SYN3 (Synapsin III) in Sus scrofa [A0A287AFB0]

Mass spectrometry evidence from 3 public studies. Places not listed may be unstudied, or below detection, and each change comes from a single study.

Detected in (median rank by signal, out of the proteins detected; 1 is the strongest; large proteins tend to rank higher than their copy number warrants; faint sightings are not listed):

ileal contents [rank 85 of 270 (1 study)]
cerebral cortex [rank 1700 of 4600 (1 study)]
pancreas [rank 2200 of 6000 (1 study)]
caudate nucleus [rank 2100 of 5100 (1 study)]